**ppk3 – Protein kinase domain-containing protein ppk3 in Schizosaccharomyces pombe**

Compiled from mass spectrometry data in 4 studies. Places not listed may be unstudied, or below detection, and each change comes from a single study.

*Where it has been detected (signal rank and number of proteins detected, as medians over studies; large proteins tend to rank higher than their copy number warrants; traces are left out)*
- cultured cells	#1600 of 2400 (3 studies, 1300 to 2200)

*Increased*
- culture medium of Schizosaccharomyces pombe cells grown in defined synthetic medium for 12 h; phosphate starvation for 12 h vs phosphate-replete medium: 1.5-fold (n=3)

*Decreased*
- fission yeast p41-nmt1:slp1 cells grown in EMM; thiamine (3 h, slp1 repression) vs no thiamine (3 h): 1.9-fold (n=4)
- fission yeast p41-nmt1:slp1 cells grown in EMM; thiamine (4 h, slp1 repression) vs 0 h: 2.3-fold (n=4)
- fission yeast p41-nmt1:slp1 cells grown in EMM; thiamine (6 h, slp1 repression) vs 0 h: 2-fold (n=4)